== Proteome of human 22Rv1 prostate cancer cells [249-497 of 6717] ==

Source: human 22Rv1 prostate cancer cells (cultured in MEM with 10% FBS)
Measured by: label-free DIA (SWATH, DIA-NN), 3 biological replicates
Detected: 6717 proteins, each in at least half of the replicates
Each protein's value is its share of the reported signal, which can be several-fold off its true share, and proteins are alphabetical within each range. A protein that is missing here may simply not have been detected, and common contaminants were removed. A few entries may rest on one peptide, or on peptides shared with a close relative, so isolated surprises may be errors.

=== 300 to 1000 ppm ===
Alanine--tRNA ligase, cytoplasmic (AARS1); Medium-chain specific acyl-CoA dehydrogenase, mitochondrial (ACADM); Very long-chain specific acyl-CoA dehydrogenase, mitochondrial (ACADVL); Acetyl-CoA acetyltransferase, mitochondrial (ACAT1); Aconitate hydratase, mitochondrial (ACO2); Actin-related protein 2 (ACTR2); Adenylate kinase isoenzyme 1 (AK1); Delta-1-pyrroline-5-carboxylate synthase (ALDH18A1); Methylmalonate-semialdehyde/malonate-semialdehyde dehydrogenase [acylating], mitochondrial (ALDH6A1); Alpha-aminoadipic semialdehyde dehydrogenase (ALDH7A1); Fructose-bisphosphate aldolase C (ALDOC); THO complex subunit 4 (ALYREF); Acidic leucine-rich nuclear phosphoprotein 32 family member B (ANP32B); Annexin A5 (ANXA5); Apoptosis inhibitor 5 (API5); ADP-ribosylation factor 4 (ARF4); Rho GDP-dissociation inhibitor 1 (ARHGDIA); Actin-related protein 2/3 complex subunit 4 (ARPC4); Asparagine synthetase [glutamine-hydrolyzing] (ASNS); Bifunctional purine biosynthesis protein ATIC (ATIC); Sodium/potassium-transporting ATPase subunit alpha-1 (ATP1A1); ATP synthase F(1) complex subunit delta, mitochondrial (ATP5F1D); ATP synthase F(0) complex subunit e, mitochondrial (ATP5ME); ATP synthase F(0) complex subunit j, mitochondrial (ATP5MJ); ATP synthase peripheral stalk subunit b, mitochondrial (ATP5PB); ATP synthase peripheral stalk subunit d, mitochondrial (ATP5PD); V-type proton ATPase catalytic subunit A (ATP6V1A); D-beta-hydroxybutyrate dehydrogenase, mitochondrial (BDH1); Calcyclin-binding protein (CACYBP); Cullin-associated NEDD8-dissociated protein 1 (CAND1).
Adenylyl cyclase-associated protein 1 (CAP1); F-actin-capping protein subunit alpha-1 (CAPZA1); Catalase (CAT); T-complex protein 1 subunit epsilon (CCT5); T-complex protein 1 subunit zeta (CCT6A); CD63 antigen (CD63); Cytoskeleton-associated protein 4 (CKAP4); Creatine kinase M-type (CKM); Catechol O-methyltransferase (COMT); Coatomer subunit alpha (COPA); Coronin-1B (CORO1B); Cytochrome c oxidase subunit 5B, mitochondrial (COX5B); Copine-3 (CPNE3); Cysteine-rich protein 1 (CRIP1); Exportin-2 (CSE1L); Cystatin-B (CSTB); Catenin beta-1 (CTNNB1); Cathepsin D (CTSD); L-xylulose reductase (DCXR); N(G),N(G)-dimethylarginine dimethylaminohydrolase 1 (DDAH1); Dolichyl-diphosphooligosaccharide--protein glycosyltransferase 48 kDa subunit (DDOST); ATP-dependent RNA helicase DDX3X (DDX3X); 2,4-dienoyl-CoA reductase [(3E)-enoyl-CoA-producing], mitochondrial (DECR1); ATP-dependent RNA helicase DHX15 (DHX15); ATP-dependent RNA helicase A (DHX9); Dihydrolipoyllysine-residue acetyltransferase component of pyruvate dehydrogenase complex, mitochondrial (DLAT); Dihydrolipoyl dehydrogenase, mitochondrial (DLD); 5-hydroxymethyl-dUMP N-hydrolase (DNPH1); Destrin (DSTN); 3-beta-hydroxysteroid-Delta(8),Delta(7)-isomerase (EBP).
Enoyl-CoA hydratase, mitochondrial (ECHS1); Enoyl-CoA delta isomerase 1, mitochondrial (ECI1); Eukaryotic translation initiation factor 2 subunit 1 (EIF2S1); Eukaryotic translation initiation factor 2 subunit 3 (EIF2S3); Eukaryotic translation initiation factor 3 subunit L (EIF3L); Eukaryotic initiation factor 4A-III (EIF4A3); Eukaryotic translation initiation factor 4H (EIF4H); Eukaryotic translation initiation factor 6 (EIF6); Elongin-B (ELOB); Gamma-enolase (ENO2); Bifunctional glutamate/proline--tRNA ligase (EPRS1); Erlin-2 (ERLIN2); Endoplasmic reticulum resident protein 44 (ERP44); Electron transfer flavoprotein subunit alpha, mitochondrial (ETFA); Ezrin (EZR); Fatty acid-binding protein 5 (FABP5); Protein FAM162A (FAM162A); rRNA 2'-O-methyltransferase fibrillarin (FBL); Flap endonuclease 1 (FEN1); Peptidyl-prolyl cis-trans isomerase FKBP2 (FKBP2); Peptidyl-prolyl cis-trans isomerase FKBP3 (FKBP3); Filamin-B (FLNB); RNA-binding protein FUS (FUS); Ras GTPase-activating protein-binding protein 1 (G3BP1); Trifunctional purine biosynthetic protein adenosine-3 (GART); GDP-D-glucose phosphorylase 1 (GDPGP1); Glutamate dehydrogenase 1, mitochondrial (GLUD1); GMP synthase [glutamine-hydrolyzing] (GMPS); Guanine nucleotide-binding protein G(i) subunit alpha-2 (GNAI2); Guanine nucleotide-binding protein G(s) subunit alpha isoforms XLas (GNAS).
Guanine nucleotide-binding protein subunit beta-4 (GNB4); Aspartate aminotransferase, cytoplasmic (GOT1); Histone H2B type 3-B (H2BC26); Hydroxyacyl-coenzyme A dehydrogenase, mitochondrial (HADH); Trifunctional enzyme subunit alpha, mitochondrial (HADHA); Trifunctional enzyme subunit beta, mitochondrial (HADHB); Hyaluronan synthase 1 (HAS1); Hepatoma-derived growth factor (HDGF); Heme-binding protein 2 (HEBP2); High mobility group protein B1 (HMGB1); Heterogeneous nuclear ribonucleoprotein A/B (HNRNPAB); Heterogeneous nuclear ribonucleoproteins C1/C2 (HNRNPC); Heterogeneous nuclear ribonucleoprotein F (HNRNPF); Heat shock 70 kDa protein 1A (HSPA1A/HSPA1B); Heat shock 70 kDa protein 4 (HSPA4); Isoleucine--tRNA ligase, cytoplasmic (IARS1); Interleukin enhancer-binding factor 2 (ILF2); Interleukin enhancer-binding factor 3 (ILF3); Ubiquitin-like protein ISG15 (ISG15); Lysine--tRNA ligase (KARS1); Katanin p60 ATPase-containing subunit A-like 2 (KATNAL2); Far upstream element-binding protein 2 (KHSRP); Histone-lysine N-methyltransferase 2C (KMT2C); Importin subunit beta-1 (KPNB1); Keratin, type II cytoskeletal 8 (KRT8); Lysosome-associated membrane glycoprotein 1 (LAMP1); Vesicular integral-membrane protein VIP36 (LMAN2); Prelamin-A/C (LMNA); Lamin-B1 (LMNB1); Leucine-rich PPR motif-containing protein, mitochondrial (LRPPRC).
Leucine-rich repeat-containing protein 59 (LRRC59); Acyl-protein thioesterase 1 (LYPLA1); Protein mago nashi homolog 2 (MAGOHB); Mesencephalic astrocyte-derived neurotrophic factor (MANF); Amine oxidase [flavin-containing] A (MAOA); MARCKS-related protein (MARCKSL1); Matrin-3 (MATR3); Methylcrotonoyl-CoA carboxylase beta chain, mitochondrial (MCCC2); ATP synthase F(0) complex subunit a (MT-ATP6); C-1-tetrahydrofolate synthase, cytoplasmic (MTHFD1); Myeloid-derived growth factor (MYDGF); Myosin regulatory light chain 12B (MYL12B/MYL12A); Myosin light polypeptide 6 (MYL6); Myosin regulatory light polypeptide 9 (MYL9); NAD kinase 2, mitochondrial (NADK2); Asparagine--tRNA ligase, cytoplasmic (NARS1); Cleavage and polyadenylation specificity factor subunit 5 (NUDT21); Pterin-4-alpha-carbinolamine dehydratase (PCBD1); Pyruvate dehydrogenase E1 component subunit alpha, somatic form, mitochondrial (PDHA1); Pyruvate dehydrogenase E1 component subunit beta, mitochondrial (PDHB); Prefoldin subunit 2 (PFDN2); Membrane-associated progesterone receptor component 1 (PGRMC1); Plastin-3 (PLS3); Inorganic pyrophosphatase (PPA1); Serine/threonine-protein phosphatase 2A catalytic subunit beta isoform (PPP2CB); Serine/threonine-protein phosphatase 2A 65 kDa regulatory subunit A alpha isoform (PPP2R1A); Glucosidase 2 subunit beta (PRKCSH); DNA-dependent protein kinase catalytic subunit (PRKDC); Protein arginine N-methyltransferase 1 (PRMT1); Proteasome subunit alpha type-3 (PSMA3).
Proteasome subunit alpha type-4 (PSMA4); Proteasome subunit alpha type-5 (PSMA5); Proteasome subunit alpha type-6 (PSMA6); Proteasome subunit alpha type-7 (PSMA7); Proteasome subunit beta type-4 (PSMB4); Proteasome subunit beta type-6 (PSMB6); 26S proteasome regulatory subunit 4 (PSMC1); 26S proteasome regulatory subunit 7 (PSMC2); 26S proteasome regulatory subunit 8 (PSMC5); 26S proteasome non-ATPase regulatory subunit 14 (PSMD14); 26S proteasome non-ATPase regulatory subunit 8 (PSMD8); Proteasome activator complex subunit 2 (PSME2); Proteasome activator complex subunit 3 (PSME3); Parathymosin (PTMS); Ras-related protein Rab-11B (RAB11B); Ras-related protein Rab-1B (RAB1B); Ras-related protein Rab-21 (RAB21); Ras-related protein Rab-2A (RAB2A); Ras-related C3 botulinum toxin substrate 1 (RAC1); Ran-specific GTPase-activating protein (RANBP1); Ras-related protein Rap-1A (RAP1A); Retinol dehydrogenase 11 (RDH11); ATP-dependent DNA helicase Q1 (RECQL); Transforming protein RhoA (RHOA); Large ribosomal subunit protein eL20 (RPL18A); Large ribosomal subunit protein uL23 (RPL23A); Large ribosomal subunit protein eL29 (RPL29); Large ribosomal subunit protein eL30 (RPL30); Large ribosomal subunit protein eL32 (RPL32); Large ribosomal subunit protein eL36 (RPL36).
Ribosomal protein eL42-like (RPL36AL); Large ribosomal subunit protein eL39 (RPL39/RPL39P5); Dolichyl-diphosphooligosaccharide--protein glycosyltransferase subunit 2 (RPN2); Small ribosomal subunit protein eS17 (RPS17); Small ribosomal subunit protein eS21 (RPS21); Small ribosomal subunit protein uS12 (RPS23); Small ribosomal subunit protein eS27 (RPS27); Small ribosomal subunit protein uS7 (RPS5); RuvB-like 1 (RUVBL1); RuvB-like 2 (RUVBL2); Small COPII coat GTPase SAR1A (SAR1A); Succinate dehydrogenase [ubiquinone] flavoprotein subunit, mitochondrial (SDHA); Succinate dehydrogenase [ubiquinone] iron-sulfur subunit, mitochondrial (SDHB); Protein transport protein Sec61 subunit alpha isoform 1 (SEC61A1); Septin-11 (SEPTIN11); Serpin B6 (SERPINB6); Splicing factor 3B subunit 2 (SF3B2); Splicing factor, proline- and glutamine-rich (SFPQ); Tricarboxylate transport protein, mitochondrial (SLC25A1); Mitochondrial 2-oxoglutarate/malate carrier protein (SLC25A11); Staphylococcal nuclease domain-containing protein 1 (SND1); U2 small nuclear ribonucleoprotein B'' (SNRPB2); Small nuclear ribonucleoprotein Sm D2 (SNRPD2); NHP2-like protein 1 (SNU13); Superoxide dismutase [Cu-Zn] (SOD1); Sorbitol dehydrogenase (SORD); Signal peptidase complex subunit 2 (SPCS2); Signal recognition particle 9 kDa protein (SRP9); Serine/arginine-rich splicing factor 1 (SRSF1); Serine/arginine-rich splicing factor 7 (SRSF7).
Lupus La protein (SSB); Single-stranded DNA-binding protein, mitochondrial (SSBP1); Translocon-associated protein subunit alpha (SSR1); Hsc70-interacting protein (ST13); Stathmin (STMN1); Dolichyl-diphosphooligosaccharide--protein glycosyltransferase subunit STT3A (STT3A); Activated RNA polymerase II transcriptional coactivator p15 (SUB1); Succinate--CoA ligase [ADP/GDP-forming] subunit alpha, mitochondrial (SUCLG1); Small ubiquitin-related modifier 2 (SUMO2); Surfeit locus protein 4 (SURF4); Heterogeneous nuclear ribonucleoprotein Q (SYNCRIP); Tubulin-specific chaperone A (TBCA); T-complex protein 1 subunit alpha (TCP1); Translation machinery-associated protein 7 (TMA7); Transmembrane emp24 domain-containing protein 10 (TMED10); Transmembrane emp24 domain-containing protein 4 (TMED4); Tropomyosin alpha-4 chain (TPM4); Tubulin beta-2A chain (TUBB2A); Tubulin beta-3 chain (TUBB3); Tubulin beta-6 chain (TUBB6); Thioredoxin domain-containing protein 5 (TXNDC5); Thioredoxin-like protein 1 (TXNL1); Splicing factor U2AF 65 kDa subunit (U2AF2); Ubiquitin-like modifier-activating enzyme 1 (UBA1); SUMO-conjugating enzyme UBC9 (UBE2I); Ubiquitin-conjugating enzyme E2 variant 2 (UBE2V2); UDP-glucose 6-dehydrogenase (UGDH); Cytochrome b-c1 complex subunit 7 (UQCRB); Cytochrome b-c1 complex subunit 1, mitochondrial (UQCRC1); Cytochrome b-c1 complex subunit 8 (UQCRQ).
Ubiquitin carboxyl-terminal hydrolase 14 (USP14); Ubiquitin carboxyl-terminal hydrolase 5 (USP5); Vesicle-associated membrane protein-associated protein A (VAPA); Non-selective voltage-gated ion channel VDAC3 (VDAC3); Vacuolar protein sorting-associated protein 35 (VPS35); WD repeat-containing protein 1 (WDR1); Exportin-1 (XPO1); Y-box-binding protein 1 (YBX1); 14-3-3 protein beta/alpha (YWHAB).